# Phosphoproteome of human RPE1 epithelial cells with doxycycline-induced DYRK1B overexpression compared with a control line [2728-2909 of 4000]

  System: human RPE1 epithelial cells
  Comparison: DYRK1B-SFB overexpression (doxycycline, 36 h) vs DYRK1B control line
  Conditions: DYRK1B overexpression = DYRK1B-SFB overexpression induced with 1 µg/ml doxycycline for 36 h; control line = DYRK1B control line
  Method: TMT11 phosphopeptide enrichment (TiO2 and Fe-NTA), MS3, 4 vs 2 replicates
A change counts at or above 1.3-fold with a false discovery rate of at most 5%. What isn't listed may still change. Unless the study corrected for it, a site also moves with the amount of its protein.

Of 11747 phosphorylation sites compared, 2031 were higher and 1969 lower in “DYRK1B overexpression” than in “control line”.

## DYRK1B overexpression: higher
gene,site,protein_id,protein_name,factor,q
RAPGEF2,S930,Q9Y4G8,Rap guanine nucleotide exchange factor 2,1.5x,0.04
WWC2,S269,Q6AWC2,Protein WWC2,1.5x,0.0005
KDM3B,S798,Q7LBC6,Lysine-specific demethylase 3B,1.5x,0.001
SYTL4,S201,Q96C24,Synaptotagmin-like protein 4,1.5x,0.005
MAPK1IP1L,S15,Q8NDC0,MAPK-interacting and spindle-stabilizing protein-like,1.5x,0.02
PLPP3,S19,O14495,Phospholipid phosphatase 3,1.5x,0.0006
GIT1,S385 and/or T392,Q9Y2X7,ARF GTPase-activating protein GIT1,1.5x,0.0002
MIS18BP1,S1104,Q6P0N0,Mis18-binding protein 1,1.5x,0.04
STARD10,S284,Q9Y365,START domain-containing protein 10,1.5x,0.01
DDX20,S500,Q9UHI6,Probable ATP-dependent RNA helicase DDX20,1.5x,0.02
ARID5B,S1032,Q14865,AT-rich interactive domain-containing protein 5B,1.5x,0.0007
FMNL1,S624,O95466,Formin-like protein 1,1.5x,0.0002
ITPRID2,S318,P28290,Protein ITPRID2,1.5x,0.0002
ARHGAP1,S49,Q07960,Rho GTPase-activating protein 1,1.5x,0.03
SP100,S394,P23497,Nuclear autoantigen Sp-100,1.5x,0.02
NF1,S2521,P21359,Neurofibromin,1.5x,0.001
ARHGAP35,S769,Q9NRY4,Rho GTPase-activating protein 35,1.5x,0.008
R3HDM1,S381,Q15032,R3H domain-containing protein 1,1.5x,0.0003
CDC42EP2,S101,O14613,Cdc42 effector protein 2,1.5x,0.004
ARHGEF11,S150,O15085,Rho guanine nucleotide exchange factor 11,1.5x,0.006
TMPO,S388 and/or Y390,P42167,"Lamina-associated polypeptide 2, isoforms beta/gamma",1.5x,0.02
CDC42BPA,S1629,Q5VT25,Serine/threonine-protein kinase MRCK alpha,1.5x,0.002
MAP7D1,T118,Q3KQU3,MAP7 domain-containing protein 1,1.5x,0.0003
EGFR,T693,P00533,Epidermal growth factor receptor,1.5x,0.01
LUZP1,S423,Q86V48,Leucine zipper protein 1,1.5x,0.04
EXOC7,S250,Q9UPT5,Exocyst complex component 7,1.5x,0.0003
DLG1,S575,Q12959,Disks large homolog 1,1.5x,0.0007
DCK,S11,P27707,Deoxycytidine kinase,1.5x,0.001
EIF4B,S283,P23588,Eukaryotic translation initiation factor 4B,1.5x,0.009
GPATCH2,S54,Q9NW75,G patch domain-containing protein 2,1.5x,0.008
SNX15,T148,Q9NRS6,Sorting nexin-15,1.5x,0.003
SLC9A1,S693,P19634,Sodium/hydrogen exchanger 1,1.5x,0.0003
FNDC3A,S234,Q9Y2H6,Fibronectin type-III domain-containing protein 3A,1.5x,0.0001
RAPH1,S137,Q70E73,Ras-associated and pleckstrin homology domains-containing protein 1,1.5x,0.02
EIF4EBP1,S2,Q13541,Eukaryotic translation initiation factor 4E-binding protein 1,1.5x,0.02
PHLPP1,S336,O60346,PH domain leucine-rich repeat-containing protein phosphatase 1,1.5x,0.02
SYNE1,S8305,Q8NF91,Nesprin-1,1.5x,0.0002
CRACD,S1017,Q6ZU35,Capping protein-inhibiting regulator of actin dynamics,1.5x,0.0001
LIMCH1,S377,Q9UPQ0,LIM and calponin homology domains-containing protein 1,1.5x,0.003
TLX2,S137,O43763,T-cell leukemia homeobox protein 2,1.5x,0.02
SIPA1,S1036,Q96FS4,Signal-induced proliferation-associated protein 1,1.5x,0.001
CAMK2G,T287,Q13555,Calcium/calmodulin-dependent protein kinase type II subunit gamma,1.5x,0.006
CEMIP2,S10,Q9UHN6,Cell surface hyaluronidase CEMIP2,1.5x,0.004
BRWD3,S702,Q6RI45,Bromodomain and WD repeat-containing protein 3,1.5x,0.05
AHNAK,S1068,Q09666,Neuroblast differentiation-associated protein AHNAK,1.5x,0.0005
PKN1,S608,Q16512,Serine/threonine-protein kinase N1,1.5x,0.003
OTUD4,S1049,Q01804,OTU domain-containing protein 4,1.5x,0.03
ANKRD34A,S461,Q69YU3,Ankyrin repeat domain-containing protein 34A,1.5x,0.0002
PALLD,S401,Q8WX93,Palladin,1.5x,0.0004
AHNAK,S3326,Q09666,Neuroblast differentiation-associated protein AHNAK,1.5x,0.004
FNDC3B,S208,Q53EP0,Fibronectin type III domain-containing protein 3B,1.5x,0.0005
PRRC2C,S636 and/or T641,Q9Y520,Protein PRRC2C,1.5x,0.02
AFF4,S222,Q9UHB7,AF4/FMR2 family member 4,1.5x,0.0005
VPS51,S18,Q9UID3,Vacuolar protein sorting-associated protein 51 homolog,1.5x,0.0004
FAM53C,S122,Q9NYF3,Protein FAM53C,1.5x,0.004
TDRD3,S489,Q9H7E2,Tudor domain-containing protein 3,1.5x,0.02
RPL24,T83,P83731,Large ribosomal subunit protein eL24,1.5x,0.0009
EIF4ENIF1,S345,Q9NRA8,Eukaryotic translation initiation factor 4E transporter,1.5x,0.02
BICC1,S633,Q9H694,Protein bicaudal C homolog 1,1.5x,0.0001
WDFY3,S2277,Q8IZQ1,WD repeat and FYVE domain-containing protein 3,1.5x,0.009
BCAS3,S869,Q9H6U6,BCAS3 microtubule associated cell migration factor,1.5x,0.004
MYCBP2,S1624,O75592,E3 ubiquitin-protein ligase MYCBP2,1.5x,0.001
SH3D19,S369,Q5HYK7,SH3 domain-containing protein 19,1.5x,0.003
CCDC6,S244,Q16204,Coiled-coil domain-containing protein 6,1.5x,0.0002
AKAP12,S286,Q02952,A-kinase anchor protein 12,1.5x,0.0008
LMO7,S276,Q8WWI1,LIM domain only protein 7,1.5x,0.003
SF3B1,T278,O75533,Splicing factor 3B subunit 1,1.5x,0.0006
MXRA8,S377,Q9BRK3,Matrix remodeling-associated protein 8,1.5x,0.003
FBXW9,T13,Q5XUX1,F-box/WD repeat-containing protein 9,1.5x,0.01
AJM1,S109,C9J069,Apical junction component 1 homolog,1.5x,0.009
RABGAP1,S42,Q9Y3P9,Rab GTPase-activating protein 1,1.5x,0.007
SRRM2,T359,Q9UQ35,Serine/arginine repetitive matrix protein 2,1.5x,0.004
GRK2,S670,P25098,Beta-adrenergic receptor kinase 1,1.5x,0.0001
RB1CC1,S266,Q8TDY2,RB1-inducible coiled-coil protein 1,1.5x,0.0007
LMO7,S1593,Q8WWI1,LIM domain only protein 7,1.5x,0.0009
PRPF3,S161,O43395,U4/U6 small nuclear ribonucleoprotein Prp3,1.5x,0.02
PKP4,S273,Q99569,Plakophilin-4,1.5x,0.002
GOLGA4,S89,Q13439,Golgin subfamily A member 4,1.5x,0.0002
PPP1R12A,S445,O14974,Protein phosphatase 1 regulatory subunit 12A,1.5x,0.009
IRS2,S560,Q9Y4H2,Insulin receptor substrate 2,1.5x,0.0002
ATAT1,S272,Q5SQI0,Alpha-tubulin N-acetyltransferase 1,1.5x,0.009
LMOD1,S119,P29536,Leiomodin-1,1.5x,0.0005
CLASP1,S568,Q7Z460,CLIP-associating protein 1,1.5x,0.006
PLEKHA5,S937,Q9HAU0,Pleckstrin homology domain-containing family A member 5,1.5x,0.01
SECISBP2L,S344,Q93073,Selenocysteine insertion sequence-binding protein 2-like,1.5x,0.009
LARP1,T526,Q6PKG0,La-related protein 1,1.5x,0.0003
HMGN3,S93,Q15651,High mobility group nucleosome-binding domain-containing protein 3,1.5x,0.005
MAP1A,T616,P78559,Microtubule-associated protein 1A,1.5x,0.001
MAP1B,S1852,P46821,Microtubule-associated protein 1B,1.5x,0.0001
SYNPO2,S604,Q9UMS6,Synaptopodin-2,1.5x,0.003
ETS1,S282,P14921,Protein C-ets-1,1.5x,0.009

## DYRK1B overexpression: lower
gene_name,site,accession,protein_name,factor,q
EZH2,T487,Q15910,Histone-lysine N-methyltransferase EZH2,1.4x,0.0001
KIAA1671,T635,Q9BY89,Uncharacterized protein KIAA1671,1.4x,0.007
BCL2L12,S108,Q9HB09,Bcl-2-like protein 12,1.4x,0.006
FAM76B,S193,Q5HYJ3,Protein FAM76B,1.4x,0.007
BRD1,S128,O95696,Bromodomain-containing protein 1,1.4x,0.02
COPRS,S66,Q9NQ92,Coordinator of PRMT5 and differentiation stimulator,1.4x,0.04
ZBTB7A,S549,O95365,Zinc finger and BTB domain-containing protein 7A,1.4x,0.0002
OSBPL8,T39,Q9BZF1,Oxysterol-binding protein-related protein 8,1.4x,0.02
SRRM2,S1441,Q9UQ35,Serine/arginine repetitive matrix protein 2,1.4x,0.02
KIF18B,S682,Q86Y91,Kinesin-like protein KIF18B,1.4x,0.02
DNAJC17,S112,Q9NVM6,DnaJ homolog subfamily C member 17,1.4x,0.0005
DDB2,S26,Q92466,DNA damage-binding protein 2,1.4x,0.0003
MKI67,S2105,P46013,Proliferation marker protein Ki-67,1.4x,0.006
SH3BP4,S877,Q9P0V3,SH3 domain-binding protein 4,1.4x,0.0003
NAV3,S1245,Q8IVL0,Neuron navigator 3,1.4x,0.002
RAI14,S419,Q9P0K7,Ankycorbin,1.4x,0.03
FKBP10,S35,Q96AY3,Peptidyl-prolyl cis-trans isomerase FKBP10,1.4x,0.004
FILIP1L,T955,Q4L180,Filamin A-interacting protein 1-like,1.4x,0.02
RERE,S594,Q9P2R6,Arginine-glutamic acid dipeptide repeats protein,1.4x,0.0004
ZNF318,S1896,Q5VUA4,Zinc finger protein 318,1.4x,0.007
CTPS1,S575,P17812,CTP synthase 1,1.4x,0.0001
ARHGEF12,S1394,Q9NZN5,Rho guanine nucleotide exchange factor 12,1.4x,0.007
SRSF9,S204,Q13242,Serine/arginine-rich splicing factor 9,1.4x,0.0002
KDM3B,S314,Q7LBC6,Lysine-specific demethylase 3B,1.4x,0.01
GLI2,S808,P10070,Zinc finger protein GLI2,1.4x,0.002
ARID1A,S1944,O14497,AT-rich interactive domain-containing protein 1A,1.4x,0.01
TRMT13,S397,Q9NUP7,tRNA:m(4)X modification enzyme TRM13 homolog,1.4x,0.003
PRMT6,T21,Q96LA8,Protein arginine N-methyltransferase 6,1.4x,0.001
POP1,S730,Q99575,Ribonucleases P/MRP protein subunit POP1,1.4x,0.001
RANBP3,S100,Q9H6Z4,Ran-binding protein 3,1.4x,0.04
SLC35B2,S427,Q8TB61,Adenosine 3'-phospho 5'-phosphosulfate transporter 1,1.4x,0.0003
KDM5A,S1331,P29375,Lysine-specific demethylase 5A,1.4x,0.002
MMTAG2,S220,Q9BU76,Multiple myeloma tumor-associated protein 2,1.4x,0.0009
SEC62,T375,Q99442,Translocation protein SEC62,1.4x,0.03
ARHGAP11A,T323,Q6P4F7,Rho GTPase-activating protein 11A,1.4x,0.009
KMT2A,S2938,Q03164,Histone-lysine N-methyltransferase 2A,1.4x,0.005
INO80B,S351,Q9C086,INO80 complex subunit B,1.4x,0.02
SRRM2,S1497,Q9UQ35,Serine/arginine repetitive matrix protein 2,1.4x,0.04
NCOA3,S1033,Q9Y6Q9,Nuclear receptor coactivator 3,1.4x,0.01
GLI4,S86,P10075,Zinc finger protein GLI4,1.4x,0.006
MACF1,S802,O94854,"Microtubule-actin cross-linking factor 1, isoforms 6/7",1.4x,0.003
TNRC18,S999,O15417,Trinucleotide repeat-containing gene 18 protein,1.4x,0.005
CCDC86,S91,Q9H6F5,Coiled-coil domain-containing protein 86,1.4x,0.0003
RRP1B,S732,Q14684,Ribosomal RNA processing protein 1 homolog B,1.4x,0.0006
EIF3H,S183,O15372,Eukaryotic translation initiation factor 3 subunit H,1.4x,0.004
NUP93,S772,Q8N1F7,Nuclear pore complex protein Nup93,1.4x,0.0002
ZC3HC1,S395,Q86WB0,Zinc finger C3HC-type protein 1,1.4x,0.0009
RSF1,S1277,Q96T23,Remodeling and spacing factor 1,1.4x,0.001
KAT7,S102,O95251,Histone acetyltransferase KAT7,1.4x,0.001
TRUB1,S11,Q8WWH5,Pseudouridylate synthase TRUB1,1.4x,0.02
TBC1D1,S614,Q86TI0,TBC1 domain family member 1,1.4x,0.01
USP8,S641,P40818,Ubiquitin carboxyl-terminal hydrolase 8,1.4x,0.004
FAM83D,S458,Q9H4H8,Protein FAM83D,1.4x,0.001
TLE3,S240,Q04726,Transducin-like enhancer protein 3,1.4x,0.04
AHNAK,S5400,Q09666,Neuroblast differentiation-associated protein AHNAK,1.4x,0.03
ZKSCAN8,S193,Q15776,Zinc finger protein with KRAB and SCAN domains 8,1.4x,0.003
NOLC1,S563,Q14978,Nucleolar and coiled-body phosphoprotein 1,1.4x,0.0006
BPTF,S1300,Q12830,Nucleosome-remodeling factor subunit BPTF,1.4x,0.003
USP13,S14,Q92995,Ubiquitin carboxyl-terminal hydrolase 13,1.4x,0.03
MAP1B,T2034,P46821,Microtubule-associated protein 1B,1.4x,0.004
KIF4A,S801,O95239,Chromosome-associated kinesin KIF4A,1.4x,0.001
SPECC1,S914,Q5M775,Cytospin-B,1.4x,0.006
NAA38,S25,Q9BRA0,"N-alpha-acetyltransferase 38, NatC auxiliary subunit",1.4x,0.0003
KRI1,S628,Q8N9T8,Protein KRI1 homolog,1.4x,0.004
MIOS,S766,Q9NXC5,GATOR2 complex protein MIOS,1.4x,0.001
C2CD3,S2132,Q4AC94,C2 domain-containing protein 3,1.4x,0.006
SVIL,S270,O95425,Supervillin,1.4x,0.0004
SRRM2,S454,Q9UQ35,Serine/arginine repetitive matrix protein 2,1.4x,0.002
PRKCA,S321,P17252,Protein kinase C alpha type,1.4x,0.003
MAGED2,S247,Q9UNF1,Melanoma-associated antigen D2,1.4x,0.01
SLX4IP,S396,Q5VYV7,Protein SLX4IP,1.4x,0.008
ITSN1,S986,Q15811,Intersectin-1,1.4x,0.001
ZC3H8,S59,Q8N5P1,Zinc finger CCCH domain-containing protein 8,1.4x,0.001
FOXK1,S239,P85037,Forkhead box protein K1,1.4x,0.001
STXBP4,S463,Q6ZWJ1,Syntaxin-binding protein 4,1.4x,0.03
SRRM2,S1423,Q9UQ35,Serine/arginine repetitive matrix protein 2,1.4x,0.001
EPB41L1,T580,Q9H4G0,Band 4.1-like protein 1,1.4x,0.007
SMARCC1,S330,Q92922,SWI/SNF complex subunit SMARCC1,1.4x,0.0009
SETD1B,S986,Q9UPS6,Histone-lysine N-methyltransferase SETD1B,1.4x,0.02
ECT2,S861,Q9H8V3,Protein ECT2,1.4x,0.01
DDX10,S831,Q13206,Probable ATP-dependent RNA helicase DDX10,1.4x,0.006
GRB10,S104,Q13322,Growth factor receptor-bound protein 10,1.4x,0.005
AHNAK2,S297,Q8IVF2,Protein AHNAK2,1.4x,0.002
STK10,T952,O94804,Serine/threonine-protein kinase 10,1.4x,0.002
SRRT,S26,Q9BXP5,Serrate RNA effector molecule homolog,1.4x,0.004
JPT1,S14,Q9UK76,Jupiter microtubule associated homolog 1,1.4x,0.03
AHNAK,S5830,Q09666,Neuroblast differentiation-associated protein AHNAK,1.4x,0.005
LMNB2,S37,Q03252,Lamin-B2,1.4x,0.002
NSRP1,T275,Q9H0G5,Nuclear speckle splicing regulatory protein 1,1.4x,0.007
TP53BP1,T1648,Q12888,TP53-binding protein 1,1.4x,0.0002
SRSF6,S303,Q13247,Serine/arginine-rich splicing factor 6,1.4x,0.0002